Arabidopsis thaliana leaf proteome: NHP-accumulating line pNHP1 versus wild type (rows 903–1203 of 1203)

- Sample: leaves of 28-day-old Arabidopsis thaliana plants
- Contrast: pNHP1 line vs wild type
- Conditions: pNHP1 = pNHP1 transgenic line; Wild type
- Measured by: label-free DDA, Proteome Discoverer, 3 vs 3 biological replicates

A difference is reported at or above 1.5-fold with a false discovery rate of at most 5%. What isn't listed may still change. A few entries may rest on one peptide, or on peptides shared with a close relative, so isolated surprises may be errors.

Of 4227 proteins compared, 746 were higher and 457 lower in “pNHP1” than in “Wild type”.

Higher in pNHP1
- ETFB – Electron transfer flavoprotein subunit beta, mitochondrial; 2x, 3/3 agree
- HSP90-1 – Heat shock protein 90-1; 2x, 3/3 agree
- LYM2 – LysM domain-containing GPI-anchored protein 2; 2x, 3/3 agree
- RLM3 – Disease resistance protein RLM3; 2x, 3/3 agree
- TIR – Toll/interleukin-1 receptor-like protein; 1.9x, 3/3 agree
- ACS – Acetyl-coenzyme A synthetase, chloroplastic/glyoxysomal; 1.9x, 3/3 agree
- At1g62020 – Coatomer subunit alpha-1; 1.9x, 3/3 agree
- At2g15860 – unknown protein; 1.9x, 3/3 agree
- BETAB-AD – Beta-adaptin-like protein B; 1.9x, 3/3 agree
- MTP12 – Metal tolerance protein 12; 1.9x, 3/3 agree
- AT5G54870 – Inositol-1,4,5-trisphosphate 5-phosphatase; 1.9x, 3/3 agree
- CBF5 – H/ACA ribonucleoprotein complex subunit 4; 1.9x, 3/3 agree
- At1g22510 – E3 ubiquitin-protein ligase RNF170-like protein (DUF 1232); 1.9x, 3/3 agree
- UGT71B7 – UDP-glycosyltransferase 71B7; 1.9x, 3/3 agree
- LON1 – Lon protease homolog 1, mitochondrial; 1.9x, 3/3 agree
- At5g50680 – Ubiquitin activating enzyme; 1.9x, 3/3 agree
- At1g33680 – KH domain-containing protein; 1.9x, 3/3 agree
- PABN1 – Polyadenylate-binding protein 1; 1.9x, 3/3 agree
- AGD12 – ADP-ribosylation factor GTPase-activating protein AGD12; 1.9x, 3/3 agree
- At4g34450 – Coatomer subunit gamma; 1.9x, 3/3 agree
- CYCLASE1 – Cyclase-like protein 1; 1.9x, 3/3 agree
- At5g18420 – CCR4-NOT transcription complex subunit 11; 1.9x, 3/3 agree
- MPK4 – Mitogen-activated protein kinase 4; 1.9x, 3/3 agree
- SAG101 – Senescence-associated carboxylesterase 101; 1.9x, 3/3 agree
- APA1 – Aspartic proteinase A1; 1.9x, 3/3 agree
- IDH2 – Isocitrate dehydrogenase [NAD] regulatory subunit 2, mitochondrial; 1.9x, 3/3 agree
- AGD14 – Probable ADP-ribosylation factor GTPase-activating protein AGD14; 1.9x, 3/3 agree
- At2g21390 – Coatomer subunit alpha-2; 1.9x, 3/3 agree
- At5g38990 – Probable receptor-like protein kinase At5g38990; 1.9x, 3/3 agree
- CAD1 – Probable cinnamyl alcohol dehydrogenase 1; 1.9x, 3/3 agree
- At4g17830 – Acetylornithine deacetylase; 1.9x, 3/3 agree
- MOCS3 – Adenylyltransferase and sulfurtransferase MOCS3; 1.9x, 3/3 agree
- At4g36945 – PLC-like phosphodiesterases superfamily protein; 1.9x, 3/3 agree
- GDH1 – Glutamate dehydrogenase 1; 1.9x, 3/3 agree
- At2g43590 – Endochitinase At2g43590; 1.9x, 3/3 agree
- OEP80 – Outer envelope protein 80, chloroplastic; 1.9x, 3/3 agree
- RGP5 – Probable UDP-arabinopyranose mutase 5; 1.9x, 3/3 agree
- At5g04830 – Nuclear transport factor 2 (NTF2) family protein; 1.9x, 3/3 agree
- GGT1 – Glutathione hydrolase 1; 1.9x, 3/3 agree
- IDH6 – Isocitrate dehydrogenase [NAD] catalytic subunit 6, mitochondrial; 1.9x, 3/3 agree
- CytHPPK/DHPS – Folate synthesis bifunctional protein; 1.9x, 3/3 agree
- At2g18770 – P-loop containing nucleoside triphosphate hydrolases superfamily protein; 1.9x, 3/3 agree
- At4g20830 – Berberine bridge enzyme-like 19; 1.9x, 3/3 agree
- AGAL1 – Alpha-galactosidase 1; 1.9x, 3/3 agree
- At5g20950 – Glycosyl hydrolase family protein; 1.9x, 3/3 agree
- At1g48210 – Protein kinase superfamily protein; 1.9x, 3/3 agree
- CSN7 – COP9 signalosome complex subunit 7; 1.9x, 3/3 agree
- FLOT1 – Flotillin-like protein 1; 1.9x, 3/3 agree
- GLX2-4 – Probable hydroxyacylglutathione hydrolase 2, chloroplastic; 1.9x, 3/3 agree
- PCS1 – Glutathione gamma-glutamylcysteinyltransferase 1; 1.9x, 3/3 agree
- HPCA1 – Leucine-rich repeat receptor protein kinase HPCA1; 1.9x, 3/3 agree
- MAEA – Protein MAEA homolog; 1.9x, 3/3 agree
- At2g33410 – Putative RNA-binding protein; 1.9x, 3/3 agree
- UGT85A2 – UDP-glycosyltransferase 85A2; 1.8x, 3/3 agree
- FAB1A – 1-phosphatidylinositol-3-phosphate 5-kinase FAB1A; 1.8x, 3/3 agree
- At2g40290 – Eukaryotic translation initiation factor 2 subunit alpha homolog; 1.8x, 3/3 agree
- 4CLL5 – Peroxisomal OPC-8:0-CoA ligase 1; 1.8x, 3/3 agree
- BLH1 – BEL1-like homeodomain protein 1; 1.8x, 3/3 agree
- NAD-ME2 – NAD-dependent malic enzyme 2, mitochondrial; 1.8x, 3/3 agree
- MSSP1 – Monosaccharide-sensing protein 1; 1.8x, 3/3 agree
- SGT1B – Protein SGT1 homolog B; 1.8x, 3/3 agree
- DGS1 – Protein DGS1, mitochondrial; 1.8x, 3/3 agree
- EXA1 – Protein ESSENTIAL FOR POTEXVIRUS ACCUMULATION 1; 1.8x, 3/3 agree
- AT3G23570 – Alpha/beta-Hydrolases superfamily protein; 1.8x, 3/3 agree
- At2g14080 – Disease resistance protein (TIR-NBS-LRR class) family; 1.8x, 3/3 agree
- MDAR2 – Monodehydroascorbate reductase 2; 1.8x, 3/3 agree
- GLPK – Glycerol kinase; 1.8x, 3/3 agree
- TPP2 – Tripeptidyl-peptidase 2; 1.8x, 3/3 agree
- At1g79990 – Coatomer subunit beta'-1; 1.8x, 3/3 agree
- PDIL2-1 – Protein disulfide-isomerase like 2-1; 1.8x, 3/3 agree
- PPDK – Pyruvate, phosphate dikinase 1, chloroplastic; 1.8x, 3/3 agree
- PUB13 – U-box domain-containing protein 13; 1.8x, 3/3 agree
- CBSCBSPB3 – CBS domain-containing protein CBSCBSPB3; 1.8x, 3/3 agree
- SAG13 – Senescence-associated protein 13; 1.8x, 3/3 agree
- ALDH2C4 – Aldehyde dehydrogenase family 2 member C4; 1.8x, 3/3 agree
- At3g47000 – Glycosyl hydrolase family protein; 1.8x, 3/3 agree
- RPL5B – Large ribosomal subunit protein uL18y; 1.8x, 3/3 agree
- GLCNAC1PUT1 – UDP-N-acetylglucosamine diphosphorylase 1; 1.8x, 3/3 agree
- PTEN2A – Phosphatidylinositol 3,4,5-trisphosphate 3-phosphatase and protein-tyrosine-phosphatase PTEN2A; 1.8x, 3/3 agree
- At5g58100 – unknown protein; 1.8x, 3/3 agree
- CPK21 – Calcium-dependent protein kinase 21; 1.8x, 3/3 agree
- ERF1-2 – Eukaryotic peptide chain release factor subunit 1-2; 1.8x, 3/3 agree
- MPC4 – Mitochondrial pyruvate carrier 4; 1.8x, 3/3 agree
- NCL – Sodium/calcium exchanger NCL; 1.8x, 3/3 agree
- At3g51000 – soluble epoxide hydrolase; 1.8x, 3/3 agree
- ACX3 – Acyl-coenzyme A oxidase 3, peroxisomal; 1.8x, 3/3 agree
- RIBA1 – Bifunctional riboflavin biosynthesis protein RIBA 1, chloroplastic; 1.8x, 3/3 agree
- IDH5 – Isocitrate dehydrogenase [NAD] catalytic subunit 5, mitochondrial; 1.8x, 3/3 agree
- ATPC – ATP synthase subunit gamma, mitochondrial; 1.8x, 3/3 agree
- At2g30880 – Uncharacterized protein At2g30880; 1.8x, 3/3 agree
- At3g47560 – Alpha/beta-Hydrolases superfamily protein; 1.8x, 3/3 agree
- At2g28450 – Zinc finger CCCH domain-containing protein 24; 1.8x, 3/3 agree
- RPL39B – Large ribosomal subunit protein eL39y; 1.8x, 2/2 agree
- RFNR1 – Ferredoxin--NADP reductase, root isozyme 1, chloroplastic; 1.8x, 3/3 agree
- TIF3E1 – Eukaryotic translation initiation factor 3 subunit E; 1.8x, 3/3 agree
- GPX5 – Probable glutathione peroxidase 5; 1.8x, 3/3 agree
- OS9 – Protein OS-9 homolog; 1.8x, 3/3 agree
- At3g45310 – Thiol protease aleurain-like; 1.8x, 3/3 agree
- CHC2 – Clathrin heavy chain 2; 1.8x, 3/3 agree
- At1g13730 – At1g13730; 1.7x, 3/3 agree
- RPL5A – Large ribosomal subunit protein uL18z; 1.7x, 3/3 agree
- UGT75D1 – UDP-glycosyltransferase 75D1; 1.7x, 3/3 agree
- At1g53645 – Uncharacterized protein At1g53645; 1.7x, 3/3 agree
- PVA11 – Vesicle-associated protein 1-1; 1.7x, 3/3 agree
- AT1G34220 – Regulator of Vps4 activity in the MVB pathway protein; 1.7x, 3/3 agree
- RPS16-2 – Small ribosomal subunit protein bS16m/bS16c; 1.7x, 3/3 agree
- ALAAT2 – Alanine aminotransferase 2, mitochondrial; 1.7x, 3/3 agree
- At4g21580 – Enoyl reductase (ER) domain-containing protein; 1.7x, 3/3 agree
- MPK6 – Mitogen-activated protein kinase 6; 1.7x, 3/3 agree
- CLASP – CLIP-associated protein; 1.7x, 3/3 agree
- ARD3 – Acireductone dioxygenase 3; 1.7x, 3/3 agree
- At3g13990 – GBF-interacting protein 1 N-terminal domain-containing protein; 1.7x, 3/3 agree
- AT5G14030 – Translocon-associated protein subunit beta; 1.7x, 3/3 agree
- At3g15180 – ARM repeat superfamily protein; 1.7x, 3/3 agree
- UBP3 – Ubiquitin carboxyl-terminal hydrolase 3; 1.7x, 3/3 agree
- VPS29 – Vacuolar protein sorting-associated protein 29; 1.7x, 3/3 agree
- At4g34950 – Major facilitator superfamily protein; 1.7x, 3/3 agree
- ACER – Alkaline ceramidase; 1.7x, 3/3 agree
- SG1 – protein SLOW GREEN 1, chloroplastic; 1.7x, 3/3 agree
- BSK1 – Serine/threonine-protein kinase BSK1; 1.7x, 3/3 agree
- RIN4 – RPM1-interacting protein 4; 1.7x, 3/3 agree
- At4g26910 – Dihydrolipoyllysine-residue succinyltransferase component of 2-oxoglutarate dehydrogenase complex 2, mitochondrial; 1.7x, 3/3 agree
- BGLU42 – Beta-glucosidase 42; 1.7x, 3/3 agree
- At5g19860 – Uncharacterized protein; 1.7x, 3/3 agree
- AT2G26740; 1.7x, 3/3 agree
- AIG2A – Protein AIG2 A; 1.7x, 3/3 agree
- G6PD6 – Glucose-6-phosphate 1-dehydrogenase 6, cytoplasmic; 1.7x, 3/3 agree
- EIF2B – Eukaryotic translation initiation factor 2 subunit beta; 1.7x, 3/3 agree
- TRN1 – Transportin-1; 1.7x, 3/3 agree
- COG3 – Conserved oligomeric Golgi complex subunit 3; 1.7x, 3/3 agree
- At1g27330 – (thale cress) hypothetical protein; 1.7x, 3/3 agree
- PME35 – Probable pectinesterase/pectinesterase inhibitor 35; 1.7x, 3/3 agree
- AGAL3 – Alpha-galactosidase 3; 1.7x, 3/3 agree
- PDIL2-3 – Protein disulfide-isomerase 2-3; 1.7x, 3/3 agree
- IBI1 – Aspartate--tRNA ligase 2, cytoplasmic; 1.7x, 3/3 agree
- RGP2 – UDP-arabinopyranose mutase 2; 1.7x, 3/3 agree
- TIF3A1 – Eukaryotic translation initiation factor 3 subunit A; 1.7x, 3/3 agree
- At3g60440 – Phosphoglycerate mutase family protein; 1.7x, 3/3 agree
- At2g34040 – Apoptosis inhibitory protein 5 (API5); 1.7x, 3/3 agree
- LACS4 – Long chain acyl-CoA synthetase 4; 1.7x, 3/3 agree
- At5g61970 – Signal recognition particle subunit SRP68; 1.6x, 3/3 agree
- LEC – Lectin-like protein LEC; 1.6x, 3/3 agree
- TOC159 – Translocase of chloroplast 159, chloroplastic; 1.6x, 3/3 agree
- EIF4B2 – Eukaryotic translation initiation factor 4B2; 1.6x, 3/3 agree
- At3g27930 – Beta-galactosidase; 1.6x, 3/3 agree
- BGLU16 – Beta-glucosidase 16; 1.6x, 3/3 agree
- ABCG36 – ABC transporter G family member 36; 1.6x, 3/3 agree
- At1g79010 – NADH dehydrogenase [ubiquinone] iron-sulfur protein 8-A, mitochondrial; 1.6x, 3/3 agree
- At4g32590 – 2Fe-2S ferredoxin-like superfamily protein; 1.6x, 3/3 agree
- At1g44920 – T12C22.21 protein; 1.6x, 3/3 agree
- NRPB3 – DNA-directed RNA polymerases II, IV and V subunit 3; 1.6x, 3/3 agree
- At3g27570 – Sucrase/ferredoxin-like family protein; 1.6x, 3/3 agree
- NAP1;2 – Nucleosome assembly protein 1;2; 1.6x, 3/3 agree
- At3g15980 – Coatomer subunit beta'-3; 1.6x, 3/3 agree
- ERDJ2A – DnaJ protein ERDJ2A; 1.6x, 3/3 agree
- GLO4 – Peroxisomal (S)-2-hydroxyacid oxidase GLO4; 1.6x, 3/3 agree
- OEP61 – Outer envelope protein 61; 1.6x, 3/3 agree
- CPK4 – Calcium-dependent protein kinase 4; 1.6x, 3/3 agree
- At5g58030 – Trafficking protein particle complex subunit; 1.6x, 3/3 agree
- TOM5 – Mitochondrial import receptor subunit TOM5 homolog; 1.6x, 3/3 agree
- XYLA – Xylose isomerase; 1.6x, 3/3 agree
- DSK2A – Ubiquitin domain-containing protein DSK2a; 1.6x, 3/3 agree
- CCOAOMT1 – Caffeoyl-CoA O-methyltransferase 1; 1.6x, 3/3 agree
- At2g47380 – Probable cytochrome c oxidase subunit 5C-1; 1.6x, 3/3 agree
- NAP1;1 – Nucleosome assembly protein 1;1; 1.6x, 3/3 agree
- At4g01870 – tolB protein-related; 1.6x, 3/3 agree
- PXN – Peroxisomal nicotinamide adenine dinucleotide carrier; 1.6x, 3/3 agree
- FD1 – Ferredoxin-1, chloroplastic; 1.6x, 3/3 agree
- AT1G04530 – Tetratricopeptide repeat (TPR)-like superfamily protein; 1.6x, 3/3 agree
- AGAL2 – Alpha-galactosidase 2; 1.6x, 3/3 agree
- At4g23470 – PLAC8 family protein; 1.6x, 3/3 agree
- AT3G55200; 1.6x, 3/3 agree
- ETFA – Electron transfer flavoprotein subunit alpha, mitochondrial; 1.6x, 3/3 agree
- LACS7 – Long chain acyl-CoA synthetase 7, peroxisomal; 1.6x, 3/3 agree
- At4g37560 – Acetamidase/Formamidase family protein; 1.6x, 3/3 agree
- At5g63905 – unknown protein; 1.6x, 3/3 agree
- GSDA – Guanosine deaminase; 1.6x, 3/3 agree
- EIF4A3 – Eukaryotic initiation factor 4A-III homolog; 1.6x, 3/3 agree
- KEA3 – K(+) efflux antiporter 3, chloroplastic; 1.6x, 3/3 agree
- SEC8 – Exocyst complex component SEC8; 1.6x, 3/3 agree
- ECI2 – Enoyl-CoA delta isomerase 2, peroxisomal; 1.6x, 3/3 agree
- ACA11 – Putative calcium-transporting ATPase 11, plasma membrane-type; 1.6x, 3/3 agree
- TPLATE – Protein TPLATE; 1.6x, 3/3 agree
- NOP5-2 – Probable nucleolar protein 5-2; 1.6x, 3/3 agree
- SEC221 – 25.3 kDa vesicle transport protein SEC22-1; 1.6x, 3/3 agree
- COG4 – Conserved oligomeric Golgi complex subunit 4; 1.6x, 3/3 agree
- GLN1-2 – Glutamine synthetase cytosolic isozyme 1-2; 1.6x, 3/3 agree
- At1g78200 – Probable protein phosphatase 2C 17; 1.6x, 3/3 agree
- PES2 – Phytyl ester synthase 2, chloroplastic; 1.6x, 2/2 agree
- LTA3 – Dihydrolipoyllysine-residue acetyltransferase component 1 of pyruvate dehydrogenase complex, mitochondrial; 1.6x, 3/3 agree
- At2g33845 – Expressed protein; 1.6x, 3/3 agree
- CYP71B6 – Cytochrome P450 71B6; 1.6x, 3/3 agree
- At1g50140 – p-loop containing nucleoside triphosphate hydrolases superfamily protein; 1.6x, 3/3 agree
- KU80 – ATP-dependent DNA helicase 2 subunit KU80; 1.6x, 3/3 agree
- SIP1-1 – Aquaporin SIP1-1; 1.6x, 3/3 agree
- DVL7 – Small polypeptide DEVIL 7; 1.6x, 3/3 agree
- IGPS – Indole-3-glycerol phosphate synthase, chloroplastic; 1.6x, 3/3 agree
- At5g23390 – AT5g23390/T32G24_2; 1.6x, 3/3 agree
- At4g15545 – Uncharacterized protein At4g15545; 1.6x, 3/3 agree
- RH38 – DEAD-box ATP-dependent RNA helicase 38; 1.6x, 3/3 agree
- VPS9A – Vacuolar protein sorting-associated protein 9A; 1.6x, 3/3 agree
- ABCC4 – ABC transporter C family member 4; 1.6x, 3/3 agree
- CLMP1 – Protein CLMP1; 1.6x, 3/3 agree
- At1g24300 – GYF domain-containing protein; 1.6x, 3/3 agree
- At1g67360 – REF/SRPP-like protein At1g67360; 1.6x, 3/3 agree
- PUR5 – Phosphoribosylformylglycinamidine cyclo-ligase, chloroplastic; 1.6x, 3/3 agree
- CHC1 – Clathrin heavy chain 1; 1.6x, 3/3 agree
- ARA1 – L-arabinokinase; 1.6x, 3/3 agree
- THE1 – Receptor-like protein kinase THESEUS 1; 1.6x, 3/3 agree
- At1g22410 – Phospho-2-dehydro-3-deoxyheptonate aldolase; 1.6x, 3/3 agree
- At3g16670 – AT3g16670/MGL6_12; 1.6x, 3/3 agree
- TIF3B1 – Eukaryotic translation initiation factor 3 subunit B; 1.6x, 3/3 agree
- PDIL5-2 – Protein disulfide-isomerase 5-2; 1.6x, 3/3 agree
- CAR7 – Protein C2-DOMAIN ABA-RELATED 7; 1.6x, 3/3 agree
- TOPP3 – Serine/threonine-protein phosphatase PP1 isozyme 3; 1.6x, 3/3 agree
- RPP2A – Large ribosomal subunit protein P2z; 1.6x, 3/3 agree
- YchF1 – Obg-like ATPase 1; 1.6x, 3/3 agree
- At1g52360 – Coatomer subunit beta'-2; 1.6x, 3/3 agree
- At5g13850 – Nascent polypeptide-associated complex subunit alpha-like protein 3; 1.6x, 3/3 agree
- NAPRT2 – Nicotinate phosphoribosyltransferase 2; 1.5x, 3/3 agree
- At3g25150 – Nuclear transport factor 2 (NTF2) family protein with RNA binding (RRM-RBD-RNP motifs) domain-containing protein; 1.5x, 3/3 agree
- VDAC4 – Mitochondrial outer membrane protein porin 4; 1.5x, 3/3 agree
- ERD14 – Dehydrin ERD14; 1.5x, 3/3 agree
- NUA – Nuclear-pore anchor; 1.5x, 3/3 agree
- PFK5 – ATP-dependent 6-phosphofructokinase 5, chloroplastic; 1.5x, 3/3 agree
- OST48 – Dolichyl-diphosphooligosaccharide--protein glycosyltransferase 48 kDa subunit; 1.5x, 3/3 agree
- At2g41900 – Zinc finger CCCH domain-containing protein 30; 1.5x, 3/3 agree
- AT2G47960; 1.5x, 3/3 agree
- BSK7 – Serine/threonine-protein kinase BSK7; 1.5x, 3/3 agree
- ABCG26 – ABC transporter G family member 26; 1.5x, 3/3 agree
- At3g03060 – P-loop containing nucleoside triphosphate hydrolases superfamily protein; 1.5x, 3/3 agree
- AMC4 – Metacaspase-4; 1.5x, 3/3 agree
- VSR4 – Vacuolar-sorting receptor 4; 1.5x, 3/3 agree
- BIG2 – Brefeldin A-inhibited guanine nucleotide-exchange protein 2; 1.5x, 3/3 agree
- IMPA4 – Importin subunit alpha-4; 1.5x, 3/3 agree
- LACS6 – Long chain acyl-CoA synthetase 6, peroxisomal; 1.5x, 3/3 agree
- ALPHA-ADR – AP-2 complex subunit alpha-1; 1.5x, 3/3 agree
- At5g13200 – GEM-like protein 5; 1.5x, 3/3 agree
- PMM – Phosphomannomutase; 1.5x, 3/3 agree
- CLO – 110 kDa U5 small nuclear ribonucleoprotein component CLO; 1.5x, 3/3 agree
- DSK2B – Ubiquitin domain-containing protein DSK2b; 1.5x, 3/3 agree
- VSR3 – Vacuolar-sorting receptor 3; 1.5x, 3/3 agree
- SEC31B – Protein transport protein SEC31 homolog B; 1.5x, 3/3 agree
- AT1G48620; 1.5x, 3/3 agree
- BCHC2 – BEACH domain-containing protein C2; 1.5x, 3/3 agree
- THRRS – Threonine--tRNA ligase, mitochondrial 1; 1.5x, 3/3 agree
- COG1 – Conserved oligomeric Golgi complex subunit 1; 1.5x, 3/3 agree
- AT5G08540 – Ribosomal RNA small subunit methyltransferase J; 1.5x, 3/3 agree
- RABF2B – Ras-related protein RABF2b; 1.5x, 3/3 agree
- SMD3B – Small nuclear ribonucleoprotein SmD3b; 1.5x, 3/3 agree
- LPR2 – Multicopper oxidase LPR2; 1.5x, 3/3 agree
- RGP1 – UDP-arabinopyranose mutase 1; 1.5x, 3/3 agree
- AT1G24881 – F-box/kelch-repeat protein At1g25211; 1.5x, 3/3 agree
- PED1 – 3-ketoacyl-CoA thiolase 2, peroxisomal; 1.5x, 3/3 agree
- At4g10320 – Isoleucine--tRNA ligase, cytoplasmic; 1.5x, 3/3 agree
- VIP1 – Inositol hexakisphosphate and diphosphoinositol-pentakisphosphate kinase VIP1; 1.5x, 3/3 agree
- STT3A – Dolichyl-diphosphooligosaccharide--protein glycosyltransferase subunit STT3A; 1.5x, 3/3 agree
- At3g12390 – Nascent polypeptide-associated complex subunit alpha-like protein 1; 1.5x, 3/3 agree

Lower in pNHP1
- OASB – Cysteine synthase, chloroplastic/chromoplastic; 1.5x, 3/3 agree
- ndhD – NAD(P)H-quinone oxidoreductase chain 4, chloroplastic; 1.5x, 3/3 agree
- PAP12 – Probable plastid-lipid-associated protein 12, chloroplastic; 1.5x, 3/3 agree
- ACA8 – Calcium-transporting ATPase 8, plasma membrane-type; 1.5x, 3/3 agree
- At1g26160 – Metal-dependent phosphohydrolase; 1.5x, 3/3 agree
- NPF2.10 – Protein NRT1/ PTR FAMILY 2.10; 1.5x, 2/2 agree
- ABCB29 – ABC transporter B family member 29, chloroplastic; 1.5x, 3/3 agree
- At1g43560 – Thioredoxin Y2, chloroplastic; 1.5x, 3/3 agree
- GLDP1 – Glycine dehydrogenase (decarboxylating) 1, mitochondrial; 1.5x, 3/3 agree
- At4g29590 – S-adenosyl-L-methionine-dependent methyltransferases superfamily protein; 1.5x, 3/3 agree
- GASA1 – Gibberellin-regulated protein 1; 1.5x, 3/3 agree
- AT5G42090; 1.5x, 3/3 agree
- COX15 – Heme A synthase COX15; 1.5x, 3/3 agree
- HCF136 – Photosystem II stability/assembly factor HCF136, chloroplastic; 1.5x, 3/3 agree
- HISN1B – ATP phosphoribosyltransferase 2, chloroplastic; 1.5x, 3/3 agree
- PSBQ2 – Oxygen-evolving enhancer protein 3-2, chloroplastic; 1.5x, 3/3 agree
- ARASP2 – Probable membrane metalloprotease ARASP2, chloroplastic; 1.5x, 3/3 agree
- SBE2.2 – 1,4-alpha-glucan-branching enzyme 2-2, chloroplastic/amyloplastic; 1.5x, 3/3 agree
- At2g39670 – Radical SAM superfamily protein; 1.5x, 3/3 agree
- RPS31 – Small ribosomal subunit protein bTHXc; 1.5x, 3/3 agree
- DPE2 – 4-alpha-glucanotransferase DPE2; 1.5x, 3/3 agree
- WDR26 – WD repeat-containing protein 26 homolog; 1.5x, 3/3 agree
- psaD1 – Photosystem I reaction center subunit II-1, chloroplastic; 1.5x, 3/3 agree
- CSI1 – Protein CELLULOSE SYNTHASE INTERACTIVE 1; 1.5x, 3/3 agree
- At4g21620 – (thale cress) hypothetical protein; 1.5x, 3/3 agree
- LFNR2 – Ferredoxin--NADP reductase, leaf isozyme 2, chloroplastic; 1.5x, 3/3 agree
- ECR – Very-long-chain enoyl-CoA reductase; 1.5x, 3/3 agree
- At4g32930 – unknown protein; 1.5x, 3/3 agree
- At5g24165 – (thale cress) hypothetical protein; 1.5x, 3/3 agree
- ISPG – 4-hydroxy-3-methylbut-2-en-1-yl diphosphate synthase (ferredoxin), chloroplastic; 1.5x, 3/3 agree
- TRXM2 – Thioredoxin M2, chloroplastic; 1.5x, 3/3 agree
- ycf4 – Photosystem I assembly protein Ycf4; 1.5x, 3/3 agree
- PSAE1 – Photosystem I reaction center subunit IV A, chloroplastic; 1.5x, 3/3 agree
- PSAE2 – Photosystem I reaction center subunit IV B, chloroplastic; 1.5x, 3/3 agree
- MAM1 – Methylthioalkylmalate synthase 1, chloroplastic; 1.5x, 3/3 agree
- At5g52420 – Transmembrane protein; 1.5x, 3/3 agree
- At5g64030 – Probable methyltransferase PMT26; 1.5x, 3/3 agree
- At2g24420 – AT2G24420 protein; 1.5x, 3/3 agree
- At5g35170 – Adenylate kinase 5, chloroplastic; 1.5x, 3/3 agree
- APL2 – Glucose-1-phosphate adenylyltransferase large subunit 2, chloroplastic; 1.5x, 3/3 agree
- At5g52970 – Thylakoid lumenal 15.0 kDa protein 2, chloroplastic; 1.5x, 3/3 agree
- APS1 – Glucose-1-phosphate adenylyltransferase small subunit, chloroplastic; 1.5x, 3/3 agree
- ARASP – Membrane metalloprotease ARASP, chloroplastic; 1.5x, 3/3 agree